Macaca fascicularis MYDGF – Myeloid derived growth factor

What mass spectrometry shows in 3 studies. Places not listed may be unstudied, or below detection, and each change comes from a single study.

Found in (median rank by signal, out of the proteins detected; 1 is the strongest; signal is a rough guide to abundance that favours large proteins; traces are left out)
* liver — no. 1300 of 4300 (1 study)
* spinal cord — no. 2500 of 5200 (1 study)
* cerebral cortex — no. 2900 of 5300 (1 study)

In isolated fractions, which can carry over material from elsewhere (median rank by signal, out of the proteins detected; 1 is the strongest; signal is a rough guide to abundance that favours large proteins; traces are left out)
* cerebral cortex, synaptosomes — no. 1000 of 7900 (1 study)